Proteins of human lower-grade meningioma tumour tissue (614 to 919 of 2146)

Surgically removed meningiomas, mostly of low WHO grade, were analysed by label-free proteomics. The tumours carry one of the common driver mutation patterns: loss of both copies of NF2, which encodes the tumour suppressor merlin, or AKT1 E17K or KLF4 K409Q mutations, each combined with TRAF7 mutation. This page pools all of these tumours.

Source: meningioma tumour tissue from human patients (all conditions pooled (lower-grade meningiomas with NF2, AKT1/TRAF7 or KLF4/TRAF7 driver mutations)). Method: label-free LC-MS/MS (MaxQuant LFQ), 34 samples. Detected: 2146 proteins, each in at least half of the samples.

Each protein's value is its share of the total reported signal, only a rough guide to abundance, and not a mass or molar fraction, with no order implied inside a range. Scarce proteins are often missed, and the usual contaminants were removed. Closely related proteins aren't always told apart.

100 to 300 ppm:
Palmitoyl-protein thioesterase ABHD10, mitochondrial (ABHD10) [Q9NUJ1]; Acetyl-CoA acetyltransferase, mitochondrial (ACAT1) [P24752]; AP-2 complex subunit mu (AP2M1) [Q96CW1]; Atlastin-3 (ATL3) [Q6DD88]; cDNA FLJ55440, highly similar to Mus musculus cytoplasmic FMR1 interacting protein 2 (Cyfip2), mRNA (B7Z8N7); Dehydrogenase/reductase SDR family member 6 (BDH2) [Q9BUT1]; Biliverdin reductase A (BLVRA) [P53004]; Basigin (BSG) [P35613]; Complement component 1 Q subcomponent-binding protein, mitochondrial (C1QBP) [Q07021]; Macrophage-capping protein (CAPG) [P40121]; Carbonyl reductase [NADPH] 3 (CBR3) [O75828]; Scavenger receptor cysteine-rich type 1 protein M130 (CD163) [Q86VB7]; Calcineurin B homologous protein 1 (CHP1) [Q99653]; Protein canopy homolog 2 (CNPY2) [Q9Y2B0]; Coronin-1A (CORO1A) [P31146]; Coronin-1C (CORO1C) [Q9ULV4]; Cytochrome c oxidase subunit 5B, mitochondrial (COX5B) [P10606]; Carboxypeptidase Q (CPQ) [Q9Y646]; Lambda-crystallin homolog (CRYL1) [Q9Y2S2]; Cathepsin B (CTSB) [P07858]; Src substrate cortactin (CTTN) [Q14247].
CYFIP-related Rac1 interactor B (CYRIB) [Q9NUQ9]; Acyl-CoA-binding protein (DBI) [P07108]; Probable ATP-dependent RNA helicase DDX17 (DDX17) [Q92841]; Dynein light chain roadblock-type 1 (DYNLRB1) [Q9NP97]; ELAV-like protein 1 (ELAVL1) [Q15717]; Echinoderm microtubule-associated protein-like 2 (EML2) [O95834]; Endoglin (ENG) [P17813]; Band 4.1-like protein 3 (EPB41L3) [A0A0A0MRA8]; Bifunctional glutamate/proline--tRNA ligase (EPRS1) [P07814]; S-formylglutathione hydrolase (ESD) [P10768]; Prothrombin (F2) [P00734]; Fermitin family homolog 2 (FERMT2) [Q96AC1]; Fumarate hydratase, mitochondrial (FH) [P07954]; Hepatoma-derived growth factor (HDGF) [P51858]; Heterogeneous nuclear ribonucleoprotein H (HNRNPH1) [P31943]; Hypoxanthine-guanine phosphoribosyltransferase (HPRT1) [P00492]; Basement membrane-specific heparan sulfate proteoglycan core protein (HSPG2) [P98160]; E3 ubiquitin-protein ligase HUWE1 (HUWE1) [Q7Z6Z7]; Laminin subunit gamma-1 (LAMC1) [P11047]; Galectin-3 (LGALS3) [P17931]; Lamin-B1 (LMNB1) [P20700].
Myotrophin (MTPN) [P58546]; Myosin-10 (MYH10) [P35580]; Nascent polypeptide-associated complex subunit alpha (NACA) [Q13765]; Cytochrome c oxidase subunit NDUFA4 (NDUFA4) [O00483]; Cleavage and polyadenylation specificity factor subunit 5 (NUDT21) [O43809]; Obg-like ATPase 1 (OLA1) [Q9NTK5]; Ubiquitin thioesterase OTUB1 (OTUB1) [Q96FW1]; Platelet-activating factor acetylhydrolase IB subunit beta (PAFAH1B1) [P43034]; Platelet-activating factor acetylhydrolase IB subunit alpha2 (PAFAH1B2) [P68402]; Poly(rC)-binding protein 1 (PCBP1) [Q15365]; Protein-L-isoaspartate(D-aspartate) O-methyltransferase (PCMT1) [P22061]; Pyridoxal kinase (PDXK) [O00764]; Phosphopentomutase (PGM2) [Q96G03]; Phosphatidylinositol transfer protein alpha isoform (PITPNA) [Q00169]; Perilipin-3 (PLIN3) [O60664]; Purine nucleoside phosphorylase (PNP) [P00491]; Protein phosphatase 1G (PPM1G) [O15355]; Proteasome subunit beta type-2 (PSMB2) [P49721]; Proteasome subunit beta type-7 (PSMB7) [Q99436]; 26S proteasome regulatory subunit 10B (PSMC6) [P62333]; 26S proteasome non-ATPase regulatory subunit 11 (PSMD11) [O00231].
26S proteasome non-ATPase regulatory subunit 3 (PSMD3) [O43242]; Prostaglandin reductase 1 (PTGR1) [Q14914]; UV excision repair protein RAD23 homolog B (RAD23B) [P54727]; RNA-binding protein RO60 (RO60) [P10155]; Large ribosomal subunit protein uL5 (RPL11) [P62913]; Large ribosomal subunit protein uL14 (RPL23) [P62829]; Large ribosomal subunit protein eL30 (RPL30) [P62888]; Large ribosomal subunit protein eL36 (RPL36) [Q9Y3U8]; Large ribosomal subunit protein P2 (RPLP2) [P05387]; Small ribosomal subunit protein uS12 (RPS23) [P62266]; Small ribosomal subunit protein eS6 (RPS6) [P62753]; Ras suppressor protein 1 (RSU1) [Q15404]; RuvB-like 1 (RUVBL1) [Q9Y265]; Protein S100-A6 (S100A6) [P06703]; Protein transport protein Sec31A (SEC31A) [O94979]; Splicing factor 3B subunit 3 (SF3B3) [Q15393]; Single-stranded DNA-binding protein, mitochondrial (SSBP1) [Q04837]; Hsc70-interacting protein (ST13/ST13P4/ST13P5) [P50502]; Dolichyl-diphosphooligosaccharide--protein glycosyltransferase subunit STT3A (STT3A) [P46977]; Sulfotransferase 1A1 (SULT1A1/SULT1A2) [P50225]; Tropomodulin-1 (TMOD1) [P28289].
Thymopoietin, isoform CRA_a (TMPO) [Q59G12]; Transportin-1 (TNPO1) [Q92973]; Transcription intermediary factor 1-beta (TRIM28) [Q13263]; Tubulin beta-6 chain (TUBB6) [Q9BUF5]; Thioredoxin domain-containing protein 5 (TXNDC5) [Q8NBS9]; Ubiquitin-conjugating enzyme E2 variant 1 (UBE2V1) [Q13404]; UDP-glucose 6-dehydrogenase (UGDH) [O60701]; UTP--glucose-1-phosphate uridylyltransferase (UGP2) [Q16851]; Cytochrome b-c1 complex subunit Rieske, mitochondrial (UQCRFS1/UQCRFS1P1) [P47985]; Non-selective voltage-gated ion channel VDAC3 (VDAC3) [Q9Y277]; Vacuolar protein sorting-associated protein 29 (VPS29) [Q9UBQ0]; Exportin-1 (XPO1) [O14980].

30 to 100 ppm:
ATP-dependent translocase ABCB1 (ABCB1) [P08183]; Medium-chain specific acyl-CoA dehydrogenase, mitochondrial (ACADM) [P11310]; Acyl-coenzyme A thioesterase 13 (ACOT13) [Q9NPJ3]; Acireductone dioxygenase (ADI1) [Q9BV57]; Agrin (AGRN) [O00468]; Protein AHNAK2 (AHNAK2) [Q8IVF2]; Adenylate kinase 4, mitochondrial (AK4) [P27144]; Aldo-keto reductase family 1 member C2 (AKR1C2) [P52895]; Aldo-keto reductase family 1 member C3 (AKR1C3) [P42330]; Fructose-bisphosphate aldolase C (ALDOC) [P09972].
Ankyrin-2 (ANK2) [Q01484]; Acidic leucine-rich nuclear phosphoprotein 32 family member A (ANP32A) [P39687]; Acidic leucine-rich nuclear phosphoprotein 32 family member B (ANP32B) [Q92688]; AP-1 complex subunit beta-1 (AP1B1) [Q10567]; AP-2 complex subunit alpha-2 (AP2A2) [O94973]; Coatomer subunit delta (ARCN1) [P48444]; ADP-ribosylation factor 4 (ARF4) [P18085]; Actin-related protein 2/3 complex subunit 1B (ARPC1B) [O15143]; Aspartyl/asparaginyl beta-hydroxylase (ASPH) [Q12797]; ATP synthase F(1) complex subunit delta, mitochondrial (ATP5F1D) [P30049].
ATP synthase F(0) complex subunit k, mitochondrial (ATP5MK) [Q96IX5]; Integrin beta (B4E0R1); Apoptosis regulator BAX (BAX) [Q07812]; Ester hydrolase C11orf54 (C11orf54) [Q9H0W9]; Calcium-binding protein 39-like (CAB39L) [Q9H9S4]; Calumenin (CALU) [O43852]; F-actin-capping protein subunit alpha-1 (CAPZA1) [P52907]; CD59 glycoprotein (CD59) [P13987]; Hsp90 co-chaperone Cdc37 (CDC37) [Q16543]; Cofilin-2 (CFL2) [Q9Y281].
MICOS complex subunit MIC19 (CHCHD3) [Q9NX63]; CB1 cannabinoid receptor-interacting protein 1 (CNRIP1) [Q96F85]; Catechol O-methyltransferase (COMT) [P21964]; Coatomer subunit epsilon (COPE) [O14579]; Cytochrome c oxidase subunit 5A, mitochondrial (COX5A) [P20674]; Cytochrome c oxidase subunit 6C (COX6C) [P09669]; Copine-3 (CPNE3) [O75131]; Cysteine-rich protein 2 (CRIP2) [P52943]; Rootletin (CROCC) [Q5TZA2]; Cathepsin Z (CTSZ) [Q9UBR2].
Cytochrome c1, heme protein, mitochondrial (CYC1) [P08574]; Cytochrome c (CYCS) [P99999]; Cytoplasmic FMR1-interacting protein 1 (CYFIP1) [Q7L576]; Aspartate--tRNA ligase, cytoplasmic (DARS1) [P14868]; Drebrin (DBN1) [Q16643]; Drebrin-like protein (DBNL) [Q9UJU6]; Dynactin subunit 3 (DCTN3) [O75935]; Dehydrogenase/reductase SDR family member 7 (DHRS7) [Q9Y394]; Dynamin-2 (DNM2) [P50570]; Dipeptidyl peptidase 3 (DPP3) [Q9NY33].
Delta(3,5)-Delta(2,4)-dienoyl-CoA isomerase, mitochondrial (ECH1) [Q13011]; EF-hand domain-containing protein D2 (EFHD2) [Q96C19]; EH domain-containing protein 2 (EHD2) [Q9NZN4]; Eukaryotic translation initiation factor 3 subunit B (EIF3B) [P55884]; Eukaryotic translation initiation factor 4H (EIF4H) [Q15056]; Elongin-C (ELOC) [Q15369]; Endoplasmic reticulum aminopeptidase 1 (ERAP1) [Q9NZ08]; Persulfide dioxygenase ETHE1, mitochondrial (ETHE1) [O95571]; Oxaloacetate tautomerase FAHD1, mitochondrial (FAHD1) [Q6P587]; Protein FAM162A (FAM162A) [Q96A26].
Fibrillin-1 (FBN1) [P35555]; Fibrinogen beta chain (FGB) [P02675]; Four and a half LIM domains protein 1 (FHL1) [Q13642]; Peptidyl-prolyl cis-trans isomerase FKBP3 (FKBP3) [Q00688]; Peptidyl-prolyl cis-trans isomerase FKBP5 (FKBP5) [Q13451]; Far upstream element-binding protein 1 (FUBP1) [Q96AE4]; Glutamine amidotransferase-like class 1 domain-containing protein 3, mitochondrial (GATD3) [P0DPI2]; Rab GDP dissociation inhibitor alpha (GDI1) [P31150]; ATPase GET3 (GET3) [O43681]; Gap junction alpha-1 protein (GJA1) [P17302].
Guanine nucleotide-binding protein G(s) subunit alpha isoforms XLas (GNAS) [Q5JWF2]; Glypican-6 (GPC6) [Q9Y625]; Glycerol-3-phosphate dehydrogenase, mitochondrial (GPD2) [P43304]; Phospholipid hydroperoxide glutathione peroxidase GPX4 (GPX4) [P36969]; Growth factor receptor-bound protein 2 (GRB2) [P62993]; Glutathione synthetase (GSS) [P48637]; Glutathione S-transferase kappa 1 (GSTK1) [Q9Y2Q3]; Glutathione S-transferase Mu 1 (GSTM1) [P09488]; Glutathione S-transferase theta-1 (GSTT1) [P30711]; Very-long-chain (3R)-3-hydroxyacyl-CoA dehydratase 3 (HACD3) [Q9P035].
Hydroxyacylglutathione hydrolase, mitochondrial (HAGH) [Q16775]; Hemoglobin subunit gamma-2 (HBG2) [P69892]; Histamine N-methyltransferase (HNMT) [P50135]; Heterogeneous nuclear ribonucleoprotein A0 (HNRNPA0) [Q13151]; Heterogeneous nuclear ribonucleoprotein L (HNRNPL) [P14866]; Peroxisomal multifunctional enzyme type 2 (HSD17B4) [P51659]; Heat shock 70 kDa protein 12A (HSPA12A) [O43301]; Isoleucine--tRNA ligase, mitochondrial (IARS2) [Q9NSE4]; Isocitrate dehydrogenase [NADP], mitochondrial (IDH2) [P48735]; Isocitrate dehydrogenase [NAD] subunit alpha, mitochondrial (IDH3A) [P50213].
Cation-independent mannose-6-phosphate receptor (IGF2R) [P11717]; Immunoglobulin heavy constant gamma 3 (IGHG3) [P01860]; IGL@ protein (IGL@) [Q8N355]; Inositol monophosphatase 1 (IMPA1) [P29218]; Isovaleryl-CoA dehydrogenase, mitochondrial (IVD) [P26440]; Junction plakoglobin (JUP) [P14923]; KN motif and ankyrin repeat domain-containing protein 2 (KANK2) [Q63ZY3]; Calcium-activated potassium channel subunit alpha-1 (KCNMA1) [Q5SVJ7]; KH domain-containing, RNA-binding, signal transduction-associated protein 1 (KHDRBS1) [Q07666]; Kinesin-1 heavy chain (KIF5B) [P33176].
Lysosome-associated membrane glycoprotein 2 (LAMP2) [P13473]; Ragulator complex protein LAMTOR3 (LAMTOR3) [Q9UHA4]; Phospholysine phosphohistidine inorganic pyrophosphate phosphatase (LHPP) [Q9H008]; LIM domain and actin-binding protein 1 (LIMA1) [Q9UHB6]; Lipoma-preferred partner (LPP) [Q93052]; Leucine-rich PPR motif-containing protein, mitochondrial (LRPPRC) [P42704]; Mesencephalic astrocyte-derived neurotrophic factor (MANF) [P55145]; Membrane-bound acylglycerophosphatidylinositol O-acyltransferase MBOAT7 (MBOAT7) [Q96N66]; Cell surface glycoprotein MUC18 (MCAM) [P43121]; NADP-dependent malic enzyme (ME1) [P48163].
LRP chaperone MESD (MESD) [Q14696]; Transport and Golgi organization protein 1 homolog (MIA3) [Q5JRA6]; Malectin (MLEC) [Q14165]; Myosin-14 (MYH14) [Q7Z406]; Nucleosome assembly protein 1-like 1 (NAP1L1) [P55209]; NADH dehydrogenase [ubiquinone] 1 alpha subcomplex subunit 13 (NDUFA13) [Q9P0J0]; NADH dehydrogenase [ubiquinone] 1 subunit C2 (NDUFC2/NDUFC2-KCTD14) [O95298]; NADH dehydrogenase [ubiquinone] iron-sulfur protein 2, mitochondrial (NDUFS2) [O75306]; Nidogen-2 (NID2) [Q14112]; Protein NipSnap homolog 1 (NIPSNAP1) [Q9BPW8].
Omega-amidase NIT2 (NIT2) [Q9NQR4]; Nucleoside diphosphate kinase 3 (NME3) [Q13232]; Non-POU domain-containing octamer-binding protein (NONO) [Q15233]; Cytosolic purine 5'-nucleotidase (NT5C2) [P49902]; ADP-sugar pyrophosphatase (NUDT5) [Q9UKK9]; Protein O-GlcNAcase (OGA) [O60502]; Olfactomedin-like protein 3 (OLFML3) [Q9NRN5]; Pyruvate carboxylase, mitochondrial (PC) [P11498]; Programmed cell death protein 6 (PDCD6) [O75340]; Platelet-derived growth factor receptor beta (PDGFRB) [P09619].
Pyruvate dehydrogenase E1 component subunit alpha, somatic form, mitochondrial (PDHA1) [P08559]; PDZ and LIM domain protein 5 (PDLIM5) [Q96HC4]; 14 kDa phosphohistidine phosphatase (PHPT1) [Q9NRX4]; 1-phosphatidylinositol 4,5-bisphosphate phosphodiesterase delta-1 (PLCD1) [P51178]; Proteolipid protein 2 (PLP2) [Q04941]; Pyridoxal phosphate homeostasis protein (PLPBP) [O94903]; Periostin (POSTN) [Q15063]; Inorganic pyrophosphatase 2, mitochondrial (PPA2) [Q9H2U2]; Peroxiredoxin-like 2A (PRXL2A) [Q9BRX8]; Proteasome subunit beta type-4 (PSMB4) [P28070].
26S proteasome regulatory subunit 6B (PSMC4) [P43686]; 26S proteasome regulatory subunit 8 (PSMC5) [P62195]; 26S proteasome non-ATPase regulatory subunit 10 (PSMD10) [O75832]; 26S proteasome non-ATPase regulatory subunit 6 (PSMD6) [Q15008]; Proteasome activator complex subunit 2 (PSME2) [Q9UL46]; cDNA FLJ36526 fis, clone TRACH2003347, highly similar to NSFL1 cofactor p47 (Q53FE8); Ras-related protein Rab-18 (RAB18) [Q9NP72]; Ras-related protein Rab-23 (RAB23) [Q9ULC3]; Rab3 GTPase-activating protein catalytic subunit (RAB3GAP1) [Q15042]; Ras-related protein Ral-B (RALB) [P11234].
Ras-related protein Rap-1A (RAP1A) [P62834]; Histone-binding protein RBBP4 (RBBP4) [Q09028]; RNA-binding motif protein, X chromosome (RBMX) [P38159]; Receptor expression-enhancing protein 5 (REEP5) [Q00765]; Rho-associated protein kinase 2 (ROCK2) [O75116]; Large ribosomal subunit protein eL14 (RPL14) [P50914]; Large ribosomal subunit protein uL22 (RPL17) [P18621]; Large ribosomal subunit protein eL20 (RPL18A) [Q02543]; Large ribosomal subunit protein eL21 (RPL21) [P46778]; Large ribosomal subunit protein uL24 (RPL26) [P61254].
Large ribosomal subunit protein eL28 (RPL28) [P46779]; Large ribosomal subunit protein eL31 (RPL31) [P62899]; Large ribosomal subunit protein eL38 (RPL38) [P63173]; Small ribosomal subunit protein uS17 (RPS11) [P62280]; Small ribosomal subunit protein uS19 (RPS15) [P62841]; Small ribosomal subunit protein uS7 (RPS5) [P46782]; Small ribosomal subunit protein eS8 (RPS8) [P62241]; RNA-splicing ligase RtcB homolog (RTCB) [Q9Y3I0]; RuvB-like 2 (RUVBL2) [Q9Y230]; Protein S100-A13 (S100A13) [Q99584].
Deoxynucleoside triphosphate triphosphohydrolase SAMHD1 (SAMHD1) [Q9Y3Z3]; Ribosome maturation protein SBDS (SBDS) [Q9Y3A5]; Scavenger receptor class A member 5 (SCARA5) [Q6ZMJ2]; Sterol carrier protein 2 (SCP2) [P22307]; Succinate dehydrogenase [ubiquinone] iron-sulfur subunit, mitochondrial (SDHB) [P21912]; Vesicle-trafficking protein SEC22b (SEC22B) [O75396]; Protein transport protein Sec23A (SEC23A) [Q15436]; Septin-9 (SEPTIN9) [Q9UHD8]; Plasma protease C1 inhibitor (SERPING1) [P05155]; Splicing factor 3A subunit 1 (SF3A1) [Q15459].
Splicing factor 3B subunit 1 (SF3B1) [O75533]; SH3 domain-binding glutamic acid-rich-like protein 2 (SH3BGRL2) [Q9UJC5]; Sodium/hydrogen exchanger 9B2 (SLC9B2) [Q86UD5]; Small nuclear ribonucleoprotein Sm D2 (SNRPD2) [P62316]; Small nuclear ribonucleoprotein Sm D3 (SNRPD3) [P62318]; Sorting nexin-6 (SNX6) [Q9UNH7]; Serine/arginine-rich splicing factor 1 (SRSF1) [Q07955]; Serine/arginine-rich splicing factor 2 (SRSF2) [Q01130]; Serine/arginine-rich splicing factor 3 (SRSF3) [P84103]; Stathmin (STMN1) [P16949].
Succinate--CoA ligase [ADP-forming] subunit beta, mitochondrial (SUCLA2) [Q9P2R7]; Succinate--CoA ligase [GDP-forming] subunit beta, mitochondrial (SUCLG2) [Q96I99]; Heterogeneous nuclear ribonucleoprotein Q (SYNCRIP) [O60506]; Synaptogyrin-1 (SYNGR1) [O43759]; Very-long-chain enoyl-CoA reductase (TECR) [Q9NZ01]; Transmembrane 9 superfamily member 2 (TM9SF2) [Q99805]; Transmembrane emp24 domain-containing protein 2 (TMED2) [Q15363]; Tropomodulin-3 (TMOD3) [Q9NYL9]; Quinone oxidoreductase PIG3 (TP53I3) [Q53FA7]; Tripeptidyl-peptidase 1 (TPP1) [O14773].
Tripeptidyl-peptidase 2 (TPP2) [P29144]; Tubulin alpha-1A chain (TUBA1A) [Q71U36]; Ubiquitin-conjugating enzyme E2 K (UBE2K) [P61086]; NEDD8-conjugating enzyme Ubc12 (UBE2M) [P61081]; Ubiquitin carboxyl-terminal hydrolase 14 (USP14) [P54578]; Utrophin (UTRN) [P46939]; Vesicle-associated membrane protein 8 (VAMP8) [Q9BV40]; Synaptic vesicle membrane protein VAT-1 homolog-like (VAT1L) [Q9HCJ6]; Vitronectin (VTN) [P04004]; Xaa-Pro aminopeptidase 1 (XPNPEP1) [Q9NQW7].